R3HDM4 R3H domain-containing protein 4, Homo sapiens

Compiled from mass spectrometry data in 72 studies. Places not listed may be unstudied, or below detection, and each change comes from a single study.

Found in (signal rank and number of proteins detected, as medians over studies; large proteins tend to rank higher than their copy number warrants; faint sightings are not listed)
- H460 cells — #2700 of 6500 (1 study)
- LNCaP cells — #3100 of 7600 (2 studies, 2400 to 3900)
- low-grade serous ovarian cancer cells — #2200 of 3400 (1 study)
- NCI-H660 cells — #3700 of 9500 (1 study)
- PC-3 cells — #3900 of 9000 (1 study)
- HFFF2 cells — #3400 of 6700 (1 study)
- Ramos cells — #3500 of 6800 (1 study)
- KM12 cells — #3500 of 6700 (1 study)
- iPSC-derived endothelial cells — #3900 of 6700 (1 study)
- HEK293T cells — #4100 of 7200 (2 studies, 2800 to 5400)
- K562 cells — #4100 of 7300 (8 studies, middle half 3400 to 4500)
- HFFF2 cells (Homo sapiens with Human betaherpesvirus 5) — #4100 of 6800 (1 study)
- SUM159PT cells — #4000 of 6400 (1 study)
- SCaBER cells — #3800 of 5400 (1 study)
- SK-MEL-2 cells — #4200 of 6600 (1 study)
- MD55A3 cells — #4500 of 7700 (1 study)
- soleus muscle — #4000 of 5800 (1 study)
- HMy2.C1R cells — #4700 of 7700 (1 study)
- NCI-H2030 cells — #4200 of 6200 (1 study)
- MM.1S cells — #4800 of 7600 (2 studies, 4400 to 5200)
- AsPC-1 cells — #4500 of 6700 (1 study)
- HFFF-TERT fibroblasts (Homo sapiens with Human betaherpesvirus 5) — #4900 of 7800 (1 study)
- MCF7 cells — #5200 of 8900 (1 study)
- HT-1080 cells — #5300 of 8900 (1 study)
- HMC3 cells — #5200 of 8100 (2 studies, 4800 to 5500)
- mesenchymal stem cells — #5000 of 7500 (1 study)
- PSN1 cells — #5500 of 8900 (1 study)
- BLM cells — #5300 of 7700 (1 study)
- MEL202 R625G-DEG cells — #5500 of 7900 (1 study)
- PANC-1 cells — #5500 of 7800 (1 study)
- LPS141 cells — #5700 of 8200 (1 study)
- prostate cancer cells — #6200 of 9600 (1 study)
- lymphoma cell lines — #6100 of 9100 (1 study)
- HCT116 cells — #5900 of 8700 (3 studies, 5400 to 6300)
- SK-MEL-28 cells — #6700 of 11000 (1 study)
- iPSC-derived cardiomyocytes — #7700 of 11000 (1 study)

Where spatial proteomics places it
- cytosol (UniProt gives nucleus) — NCI-H727 cells, HEK293 cells
- nucleus — U2OS cells
- ribosome (UniProt gives nucleus) — SGBS adipocytes
- proteasome (UniProt gives nucleus) — A549 cells

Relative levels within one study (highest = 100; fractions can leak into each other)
- HCC1419 cells 100, HCC1143 cells 88, HCC38 cells 87, CAL-51 cells 86, down to MCF7 cells 44
- MN-60 cells 100, CCRF-HSB-2 cells 82, MOLT-14 cells 80, HPB-ALL cells 78, down to COG-LL-319h cells 23

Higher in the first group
- human A375 melanoma cells; vemurafenib (24 h) vs untreated: 1.6x (n=3)
- human acute myeloid leukaemia cells; TGS1 knockdown vs control shRNA: 1.7x (n=3)
- human Calu-3 lung adenocarcinoma cells; ancestral SARS-CoV-2 (7 days) vs UV-inactivated ancestral virus: 1.4x (n=3)
- human Calu-3 lung adenocarcinoma cells; ancestral SARS-CoV-2 (7 days) vs not infected: 1.5x (n=3)
- human Calu-3 lung adenocarcinoma cells; alpha variant SARS-CoV-2 (7 days) vs not infected: 1.6x (n=3)
- human HCT116 cells with auxin-inducible degron-tagged UPF1; auxin-induced UPF1 depletion (15 h) vs DMSO: 1.6x (n=5)
- human HCT116 cells with auxin-inducible degron-tagged UPF1; auxin-induced UPF1 depletion (18 h) vs DMSO: 1.8x (n=5)
- human HCT116 cells with auxin-inducible degron-tagged UPF1; auxin-induced UPF1 depletion (24 h) vs DMSO: 2.9x (n=4)
- human HMC3 microglial cells; narciclasine (24 h) vs DMSO: 3.2x (n=3)
- human HMC3 microglial cells; Torin2 (24 h) vs DMSO: 2.4x (n=3)
- NP-40-insoluble fraction of human IMR90 lung fibroblasts; replicative senescent vs proliferative: 2x (n=4)
- human iPSC-derived endothelial cells vs human induced pluripotent stem cells; iPSC-derived endothelial cells (day 21) vs undifferentiated iPSCs: 3x (n=3)
- human induced pluripotent stem cells differentiated into keratinocytes in culture; passage 0 vs day 17 of differentiation: 2.6x (n=5)
- immortalized human KM155C25 skeletal muscle satellite cells; differentiation day 4 (96 h) vs proliferating myoblasts (day -1): 1.5x (n=3)
- human MIA PaCa-2 pancreatic cancer cells; hydroxychloroquine vs water control: quantified only in HCQ (n=3)
- human NCI-H660 cells; compound T (48 h) vs DMSO: 1.6x (n=3)
- human SEM B-cell acute lymphoblastic leukemia cells carrying an auxin-inducible degron on CTCF; CTCF degradation by IAA (24 h) vs untreated: 2x (n=3)
- human SEM B-cell acute lymphoblastic leukemia cells carrying an auxin-inducible degron on CTCF; CTCF degradation by IAA (48 h) vs untreated: 2.3x (n=3)
- in vitro differentiated human SGBS adipocytes; 10 µM TBBPA vs DMSO (4 days): 3.4x (n=4)
- in vitro differentiated human SGBS adipocytes; 10 µM TBBPA vs DMSO (8 days): 2.3x (n=4)
- in vitro differentiated human SGBS adipocytes; 10 µM TCBPA vs DMSO (8 days): 3.1x (n=4)
- human SH-SY5Y neuroblastoma cells; differentiation for 10 days vs undifferentiated, wild type: 2.5x (n=3)
- human SW620 colorectal adenocarcinoma cells vs human SW480 colorectal adenocarcinoma cells; SW620 vs SW480 cells: 1.6x (n=3)
- human VL-17A cells (HepG2 derivative overexpressing alcohol dehydrogenase and CYP2E1); 100 mM ethanol for 48 h vs untreated: 2.3x (n=5)

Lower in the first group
- human A375 melanoma cells; riboflavin-deficient vs 1 µM riboflavin medium, 144 h: 2.7x (n=5)
- cultured human cells; FBL knockdown vs scrambled control, 96 h: 1.5x (n=3)
- human GSC456 glioblastoma stem cells; YRDC knockdown vs control knockdown, both in high threonine medium: 1.7x (n=4)
- human HCT116 colorectal cancer cells; BRG1 knockout after 8 months vs early time point: 1.5x (n=2)
- human HCT-116 colon cancer cells; CB039 (24 h) vs DMSO: 1.5x (n=4)
- human HCT116 cells; indisulam (24 h) vs DMSO: 1.9x (n=6)
- human HEK293T cells; chronic heat stress 39 °C for 4 days vs 37 °C, wild type: 11x (n=3)
- human HEK293T cells; chronic heat stress 39 °C for 1 day vs 37 °C, Hsp90α knockout: 3.9x (n=3)
- human HEK293T cells; chronic heat stress 39 °C for 4 days vs 37 °C, Hsp90α knockout: 2.6x (n=3)
- human HEK293T cells; chronic heat stress 39 °C for 1 day vs 37 °C, Hsp90β knockout: 2x (n=3)
- human HEK293T cells; chronic heat stress 39 °C for 4 days vs 37 °C, Hsp90β knockout: 2.3x (n=3)
- proliferative early-passage human IMR90 lung fibroblasts; Inflachromene (5 days) vs untreated: quantified only in untreated (n=3)
- H9 human embryonic stem cells differentiating into induced neurons by NGN2 induction; day 1 vs day 0 of neuronal differentiation: 2.3x (n=2)
- H9 human embryonic stem cells differentiating into induced neurons by NGN2 induction; day 2 vs day 0 of neuronal differentiation: 2.2x (n=2)
- H9 human embryonic stem cells differentiating into induced neurons by NGN2 induction; day 4 vs day 0 of neuronal differentiation: 2.6x (n=2)
- H9 human embryonic stem cells differentiating into induced neurons by NGN2 induction; day 6 vs day 0 of neuronal differentiation: 2.1x (n=2); this study has 3 more such comparisons
- human induced pluripotent stem cells 201B7 vs human dermal fibroblasts HDF1388 in culture; iPSC 201B7 vs parental dermal fibroblasts: 5.9x (n=3)
- human KOLF2.1J iPSCs differentiated into neurons in culture; day 3 of neuronal differentiation vs undifferentiated iPSCs: 2.2x (n=5)
- human KOLF2.1J iPSCs differentiated into neurons in culture; day 10 of neuronal differentiation vs undifferentiated iPSCs: 3.4x (n=5)
- human KOLF2.1J iPSCs differentiated into neurons in culture; day 14 of neuronal differentiation vs undifferentiated iPSCs: 3.5x (n=5)
- human KOLF2.1J iPSCs differentiated into neurons in culture; day 21 of neuronal differentiation vs undifferentiated iPSCs: 4.4x (n=5)
- human iPSC-derived (KOLF2.1J) neurons differentiated for 21 days; HSV-1 (MOI 0.1, 5 days) vs mock infection: 1.6x (n=3)
- human iPSC-derived (KOLF2.1J) neurons differentiated for 21 days; HSV-1 (MOI 1, 5 days) vs mock infection: 2.1x (n=3)
- human JMSU1 bladder cancer cells; erdafitinib-resistant vs parental: 1.8x (n=3)
- human MM.1S multiple myeloma cells; E14 (1 µM, 18 h) vs DMSO: 1.9x (n=4)
- human PSN1 pancreatic cancer cells; JNJ-64619178 plus indisulam (96 h) vs DMSO: 1.8x (n=8)
- human U251 glioblastoma cells under continuous temozolomide treatment; temozolomide for 10 days vs untreated: 1.7x (n=5)
- human U251 glioblastoma cells under continuous temozolomide treatment; temozolomide for 21 days vs untreated: 1.7x (n=5)

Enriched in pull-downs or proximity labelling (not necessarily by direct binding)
- anti-HA pull-downs from human HEK293 cells; wild-type HA-N-MYC pull-down vs control pull-down: 2.6x (n=2)
- anti-HA pull-downs from human HEK293 cells; P44L HA-N-MYC pull-down vs control pull-down: 3.1x (n=2)
- anti-GFP pull-downs from human HEK293 cells; GFP-NRBP1 pull-down vs wild-type cells (no GFP), both treated with 0.5 M sorbitol for 30 min: 2x (n=5, technical repeats)